Title: Xenopus tropicalis ywhae, 14-3-3 protein epsilon [Q66IF5]

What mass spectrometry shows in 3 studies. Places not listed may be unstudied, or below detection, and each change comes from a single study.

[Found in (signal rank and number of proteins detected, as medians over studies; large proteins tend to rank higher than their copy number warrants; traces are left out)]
- toe tip  no. 130 of 2300 (1 study)
- back skin  no. 190 of 2100 (1 study)
- toe tip with claw  no. 220 of 2100 (1 study)
- embryo  no. 210 of 1900 (1 study)

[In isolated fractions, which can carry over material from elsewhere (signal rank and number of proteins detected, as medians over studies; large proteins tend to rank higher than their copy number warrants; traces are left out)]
- skin, stratum corneum  no. 96 of 1200 (1 study)